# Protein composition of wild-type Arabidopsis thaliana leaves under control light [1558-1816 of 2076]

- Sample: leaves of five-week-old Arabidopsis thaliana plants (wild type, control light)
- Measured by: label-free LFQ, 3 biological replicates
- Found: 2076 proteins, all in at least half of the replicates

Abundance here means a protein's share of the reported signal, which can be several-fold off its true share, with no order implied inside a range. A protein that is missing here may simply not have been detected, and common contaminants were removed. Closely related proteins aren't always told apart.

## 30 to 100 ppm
Long-chain-fatty-acid--[acyl-carrier-protein] ligase AEE15, chloroplastic (AAE15); ABC transporter B family member 28 (ABCB28); ABC transporter C family member 4 (ABCC4); Calcium-transporting ATPase 4, plasma membrane-type (ACA4); Acetyl-CoA carboxylase 1 (ACC1); ACT domain-containing protein ACR12 (ACR12); Acyl-coenzyme A oxidase 3, peroxisomal (ACX3); Aspartyl protease AED1 (AED1); Alpha-galactosidase 1 (AGAL1); Alanine--glyoxylate aminotransferase 2 homolog 1, mitochondrial (AGT2); Acetolactate synthase small subunit 1, chloroplastic (AHASS1); Bifunctional aspartokinase/homoserine dehydrogenase 2, chloroplastic (AKHSDH2); Aldehyde dehydrogenase family 3 member F1 (ALDH3F1); Aldehyde dehydrogenase family 3 member I1, chloroplastic (ALDH3I1); Methylmalonate-semialdehyde dehydrogenase [acylating], mitochondrial (ALDH6B2); THO complex subunit 4A (ALY1).
Allene oxide cyclase 4, chloroplastic (AOC4); Peptide chain release factor APG3, chloroplastic (APG3); Aminopeptidase P1 (APP1); 5'-adenylylsulfate reductase 3, chloroplastic (APR3); CHCH domain protein (AT12CYS-1); Pentatricopeptide repeat-containing protein At1g02150 (At1g02150); Polyketide cyclase/dehydrase and lipid transport superfamily protein (At1g02475); At1g07080/F10K1_15 (At1g07080); Inosine-5'-monophosphate dehydrogenase 2 (At1g16350); Phospho-2-dehydro-3-deoxyheptonate aldolase (At1g22410); Probable methyltransferase PMT24 (At1g29470); YbaK/aminoacyl-tRNA synthetase-associated domain-containing protein (At1g44835); At1g54500/F20D21_31 (At1g54500); FAD/NAD(P)-binding oxidoreductase family protein (At1g57770); Uncharacterized protein (At1g63610); Anthranilate phosphoribosyltransferase (At1g70570).
MICOS complex subunit, putative (DUF543) (At1g72165/T9N14_2); NAD(P)-binding Rossmann-fold superfamily protein (At1g72640); Alpha/beta-Hydrolases superfamily protein (At1g74640); Prolyl endopeptidase (At1g76140); Pyridoxamine 5'-phosphate oxidase family protein (At2g04690); Expressed protein (At2g05310); Expressed protein (At2g21960); AT2G24420 protein (At2g24420); Probable transcriptional regulatory protein At2g25830 (At2g25830); F17H15.1/F17H15.1 (At2g25970); Probable protein phosphatase 2C 26 (At2g30170); NADH dehydrogenase [ubiquinone] 1 alpha subcomplex subunit 13-B (At2g33220/MEE4); Haloacid dehalogenase-like hydrolase domain-containing protein At2g33255 (At2g33255); AT2G35830 protein (At2g35830); Arginine biosynthesis bifunctional protein ArgJ, chloroplastic (At2g37500); Probable inactive receptor kinase At3g02880 (At3g02880).
Putative H/ACA ribonucleoprotein complex subunit 1-like protein 1 (At3g03920); NADPH-dependent aldehyde reductase-like protein, chloroplastic (At3g03980); Tryptophan--tRNA ligase, cytoplasmic (At3g04600); ARM repeat superfamily protein (At3g08943); ARM repeat superfamily protein (At3g08960); Glucan endo-1,3-beta-glucosidase 4 (At3g13560); Chaperonin CPN60-like 2, mitochondrial (At3g13860); Malate dehydrogenase 2, mitochondrial (At3g15020); Aldose 1-epimerase (At3g17940); AT3g27570/MMJ24_12 (At3g27570); Uncharacterized protein At3g52155, chloroplastic (At3g52155); Tetratricopeptide repeat (TPR)-like superfamily protein (At3g53560); Cystathionine beta-lyase, chloroplastic (At3g57050); Rhodanese/Cell cycle control phosphatase superfamily protein (At3g59780); Carbohydrate-binding-like fold (At3g62360); Putative lipid-binding protein At4g00165 (At4g00165).
Putative 3'(2'),5'-bisphosphate nucleotidase, mitochondrial (At4g05090); 3-hydroxyisobutyryl-CoA hydrolase-like protein 3, mitochondrial (At4g13360); Methionine--tRNA ligase, cytoplasmic (At4g13780); Probable methyltransferase PMT14 (At4g18030); Uncharacterized protein At4g28440 (At4g28440); FGGY carbohydrate kinase domain-containing protein (At4g30310); Nucleoid-associated protein At4g30620, chloroplastic (At4g30620); Prolyl carboxypeptidase like protein (At4g36195); Translation factor GUF1 homolog, chloroplastic (At5g08650); Isocitrate dehydrogenase [NADP], chloroplastic/mitochondrial (At5g14590); Anamorsin homolog (At5g18400); DUF1995 domain protein, putative (DUF1995) (At5g27560); Probable histone H2A.5 (At5g27670); Probable mitochondrial saccharopine dehydrogenase-like oxidoreductase At5g39410 (At5g39410); Plasma membrane fusion protein (At5g42765); Pentatricopeptide repeat-containing protein At5g46580, chloroplastic (At5g46580).
Probable protein phosphatase 2C 76 (At5g53140); Probable quinone oxidoreductase (At5g61510); Signal recognition particle subunit SRP68 (At5g61970); Thioredoxin superfamily protein (At5g65840); Glutamate NMDA receptor subunit epsilon-1, putative (DUF3598) (BFA1); Beta-galactosidase 1 (BGAL1); Beta-galactosidase 8 (BGAL8); Beta-glucosidase 26, peroxisomal (BGLU26); Putative RRM-containing protein (BPL1); Probable beta-D-xylosidase 7 (BXL7); At2g28790 (CBP1); Probable carotenoid cleavage dioxygenase 4, chloroplastic (CCD4); Alkaline/neutral invertase CINV1 (CINV1/CINV2); 110 kDa U5 small nuclear ribonucleoprotein component CLO (CLO); Clp protease adapter protein ClpF, chloroplastic (CLPF); ATP-dependent Clp protease proteolytic subunit 2, mitochondrial (CLPP2).
Protein CHLORORESPIRATORY REDUCTION 6, chloroplastic (CRR6); Protein CHLORORESPIRATORY REDUCTION 7, chloroplastic (CRR7); Cysteine-rich repeat secretory protein 38 (CRRSP38); Cold shock domain-containing protein 3 (CSP3); Amine oxidase [copper-containing] alpha 2, peroxisomal (CuAOalpha2); Cyclase-like protein 1 (CYCLASE1); Probable cytosolic oligopeptidase A (CYOP); Trans-cinnamate 4-monooxygenase (CYP73A5); Cytochrome P450 83A1 (CYP83A1); Protein LUTEIN DEFICIENT 5, chloroplastic (CYP97A3); Carotene epsilon-monooxygenase, chloroplastic (CYP97C1); D-amino-acid transaminase, chloroplastic (DAAT); 4-hydroxy-tetrahydrodipicolinate reductase 1, chloroplastic (DAPB1/DAPB2); Remorin (DBP); Bifunctional D-cysteine desulfhydrase/1-aminocyclopropane-1-carboxylate deaminase, mitochondrial (DCD); DNA damage-binding protein 1a (DDB1A).
DEK domain-containing chromatin-associated protein 3 (DEK3); 4-hydroxy-tetrahydrodipicolinate synthase 1, chloroplastic (DHDPS1); Phospho-2-dehydro-3-deoxyheptonate aldolase 1, chloroplastic (DHS1); Protein DJ-1 homolog D (DJ1D); AT4g39960/T5J17_130 (DJA5); Chaperone protein dnaJ A6, chloroplastic (DJA6); Dynamin-2A (DRP2A); Dynamin-2B (DRP2B); Ubiquitin domain-containing protein DSK2a (DSK2A); Enoyl-CoA delta isomerase 2, peroxisomal (ECI2); Eukaryotic translation initiation factor isoform 4E (EIF(ISO)4E); protein-synthesizing GTPase (EIF2); Arginine--tRNA ligase, chloroplastic/mitochondrial (EMB1027); Bifunctional 3-dehydroquinate dehydratase/shikimate dehydrogenase, chloroplastic (EMB3004); DnaJ protein ERDJ3B (ERDJ3B); Potassium transporter (F18O21_250).
Omega-6 fatty acid desaturase, chloroplastic (FAD6); Fumarylacetoacetase (FAH); Protein FATTY ACID EXPORT 3, chloroplastic (FAX3); Mitochondrial fission 1 protein A (FIS1A); Fructokinase-like 1, chloroplastic (FLN1); Clustered mitochondria protein (FMT); Cell division protein FtsZ homolog 2-2, chloroplastic (FTSZ2-2); Phytochrome-associated serine/threonine-protein phosphatase 1 (FYPP1/FYPP3); Glyceraldehyde-3-phosphate dehydrogenase GAPCP1, chloroplastic (GAPCP1); Glutamyl-tRNA(Gln) amidotransferase subunit A, chloroplastic/mitochondrial (GATA); GLABROUS1 enhancer-binding protein-like (GEBPL); Putative GDP-L-fucose synthase 2 (GER2); Glycerol kinase (GLPK); Persulfide dioxygenase ETHE1 homolog, mitochondrial (GLY3); (DL)-glycerol-3-phosphatase 2 (GPP2); Monothiol glutaredoxin-S17 (GRXS17).
Beta-hexosaminidase 1 (HEXO1); Hypersensitive-induced response protein 3 (HIR3); Hsp70-Hsp90 organizing protein 1 (HOP1); Non-canonical heme oxygenase HOZ, chloroplastic (HOZ); Heat shock 70 kDa protein 14 (HSP70-14); Isocitrate dehydrogenase [NAD] catalytic subunit 6, mitochondrial (IDH6); Indole-3-glycerol phosphate synthase, chloroplastic (IGPS); Protein Iojap, chloroplastic (IJ); Protein ILITYHIA (ILA); Importin subunit alpha-1 (IMPA1); Isoamylase 3, chloroplastic (ISA3); 2-C-methyl-D-erythritol 4-phosphate cytidylyltransferase, chloroplastic (ISPD); 2-dehydro-3-deoxyphosphooctonate aldolase 1 (KDSA1/KDSA2); Long chain acyl-CoA synthetase 9, chloroplastic (LACS9); Phosphoglucan phosphatase LSF1, chloroplastic (LSF1); LysM domain-containing GPI-anchored protein 2 (LYM2).
Alpha/beta-Hydrolases superfamily protein (MAB16.20); AT5g47860/MCA23_20 (MCA23.20); Peroxisomal fatty acid beta-oxidation multifunctional protein MFP2 (MFP2); MICOS complex subunit MIC60, mitochondrial (MIC60); glucose-6-phosphate 1-epimerase (MJB24.14); Mitochondrial pyruvate carrier 4 (MPC4); Membrane steroid-binding protein 1 (MSBP1); GDP-mannose 4,6 dehydratase 2 (MUR1); UDP-N-acetylmuramoyl-L-alanyl-D-glutamate--2,6-diaminopimelate ligase MurE homolog, chloroplastic (MURE); AT5g24690/MXC17_8 (MXC17.8); N-terminal acetyltransferase A complex catalytic subunit NAA10 (NAA10); Nuclear transcription factor Y subunit B-3 (NFYB3); Nuclear transcription factor Y subunit C-9 (NFYC9/NFYC3/NFYC1/…); Cysteine desulfurase, mitochondrial (NIFS1); NifU-like protein 1, chloroplastic (NIFU1); NifU-like protein 2, chloroplastic (NIFU2).
GCN5-related N-acetyltransferase 2, chloroplastic (NSI); Outer envelope protein 64, chloroplastic (OEP64); 12-oxophytodienoate reductase 1 (OPR1); Oxysterol-binding protein-related protein 3C (ORP3C); Lysine--tRNA ligase, chloroplastic/mitochondrial (OVA5); Pectin acetylesterase 12 (PAE12); Serine/threonine-protein phosphatase 5 (PAPP5); Patellin-4 (PATL4); Pyruvate decarboxylase 2 (PDC2); Peroxidase 42 (PER42); Peroxisomal membrane protein 11D (PEX11D/PEX11E/PEX11C); D-3-phosphoglycerate dehydrogenase 2, chloroplastic (PGDH2); Phototropin-2 (PHOT2); Proline iminopeptidase (PIP); Pyridoxal kinase (PK); Peroxisomal and mitochondrial division factor 2 (PMD2).
Probable pectinesterase/pectinesterase inhibitor 44 (PME44/PME32); Serine/threonine-protein phosphatase 2A 65 kDa regulatory subunit A beta isoform (PP2AA2); Proton pump-interactor 1 (PPI1); Pre-mRNA-processing factor 19 homolog 2 (PRP19B); Pre-mRNA-processing-splicing factor 8A (PRP8A); Phosphoserine phosphatase, chloroplastic (PSP); Protein PLASTID TRANSCRIPTIONALLY ACTIVE 10 (PTAC10); Protein PLASTID TRANSCRIPTIONALLY ACTIVE 12, chloroplastic (PTAC12); Plastid transcriptionally active 3 (PTAC3); PLASTID TRANSCRIPTIONALLY ACTIVE protein 6, chloroplastic (PTAC6); Phosphatidylinositol 3,4,5-trisphosphate 3-phosphatase and protein-tyrosine-phosphatase PTEN2A (PTEN2A); Pullulanase 1, chloroplastic (PU1); Phosphoribosylamine--glycine ligase, chloroplastic (PUR2); Ras-related protein RABA1a (RABA1A); DNA repair RAD52-like protein 2, chloroplastic (RAD52-2); Polyadenylate-binding protein RBP47B' (RBP47B').
Protein REGULATOR OF FATTY ACID COMPOSITION 3, chloroplastic (RFC3); Ferredoxin--NADP reductase, root isozyme 2, chloroplastic (RFNR2); RGG repeats nuclear RNA binding protein A (RGGA); DEAD-box ATP-dependent RNA helicase 12 (RH12); Protein ROOT HAIR DEFECTIVE 3 (RHD3); Trifunctional UDP-glucose 4,6-dehydratase/UDP-4-keto-6-deoxy-D-glucose 3,5-epimerase/UDP-4-keto-L-rhamnose-reductase RHM2 (RHM2); Rho-N domain-containing protein 1, chloroplastic (RHON1); Heterogeneous nuclear ribonucleoprotein 1 (RNP1); At4g31530 (ROQH); 26S proteasome non-ATPase regulatory subunit 4 homolog (RPN10); DNA-directed RNA polymerase subunit beta (rpoB); Large ribosomal subunit protein uL10x (RPP0C); Large ribosomal subunit protein P2w (RPP2D); Serine/arginine-rich splicing factor RSZ22 (RSZ22); Eukaryotic aspartyl protease family protein (SAP1); 1,4-alpha-glucan-branching enzyme 2-1, chloroplastic/amyloplastic (SBE2.1).
Serine carboxypeptidase-like 34 (SCPL34); Serine carboxypeptidase-like 46 (SCPL46); Serine carboxypeptidase-like 49 (SCPL49); Calcium-binding EF-hand family protein (SCS); Nucleic acid-binding, OB-fold-like protein (SDP); SecY protein transport family protein (SEC); Protein transport protein SEC13 homolog B (SEC13B); Protein transport protein SEC24 A (SEC24A); Galactolipid galactosyltransferase SFR2, chloroplastic (SFR2); Probable inactive shikimate kinase like 2, chloroplastic (SKL2); SEC1 family transport protein SLY1 (SLY1); Sorting nexin 2A (SNX2A); Cytosolic sulfotransferase 16 (SOT16); Protein SPIRAL1 (SPR1); Solanesyl diphosphate synthase 2, chloroplastic (SPS2); Sucrose-phosphate synthase 4 (SPS4).
Rhodanese-like domain-containing protein 10 (STR10); SufE-like protein 1, chloroplastic/mitochondrial (SUFE1); Sucrose synthase 1 (SUS1); Cysteine--tRNA ligase, chloroplastic/mitochondrial (SYCO); Nicalin (T22K7_10); Tyrosine aminotransferase (TAT); Thiamine biosynthetic bifunctional enzyme TH1, chloroplastic (TH1); Protein TIC 20-II, chloroplastic (TIC20-II); Eukaryotic translation initiation factor 3 subunit K (TIF3K1); Mitochondrial import receptor subunit TOM9-2 (TOM9-2); Ubiquitin carboxyl-terminal hydrolase 6 (UBP6); Bifunctional UDP-glucose 4-epimerase and UDP-xylose 4-epimerase 1 (UGE1); UDP-glycosyltransferase 79B2 (UGT79B2); Urease accessory protein G (UREG); Enhancer of mRNA-decapping protein 4 (VCS); Villin-3 (VLN3).
Vacuolar-sorting receptor 4 (VSR4); Probable xyloglucan endotransglucosylase/hydrolase protein 6 (XTH6); VAMP-like protein YKT61 (YKT61).